# YAP1-binding protein 2 (YBP2) in Saccharomyces cerevisiae [P53169]

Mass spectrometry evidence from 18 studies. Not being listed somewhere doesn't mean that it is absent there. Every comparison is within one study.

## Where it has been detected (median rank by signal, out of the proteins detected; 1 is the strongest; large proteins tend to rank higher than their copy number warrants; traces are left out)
* cultured cells [rank 2000 of 3500 (15 studies, middle half 1800 to 2200)]

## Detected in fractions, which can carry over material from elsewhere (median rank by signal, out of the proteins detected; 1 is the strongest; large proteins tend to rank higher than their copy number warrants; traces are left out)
* cultured cells, chromatin [rank 960 of 4600 (1 study)]

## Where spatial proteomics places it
* cytosol [yeast cells]

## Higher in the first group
* Saccharomyces cerevisiae chemostat cultures at dilution rate 0.2 per hour | nitrogen limitation (C/N 50) vs carbon limitation | 1.4x (n=2)

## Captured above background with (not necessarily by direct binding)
* GFP-trap pull-downs from Saccharomyces cerevisiae W303 cells | Mcm4-GFP pull-down vs untagged control, both with MMS | 6x (n=3)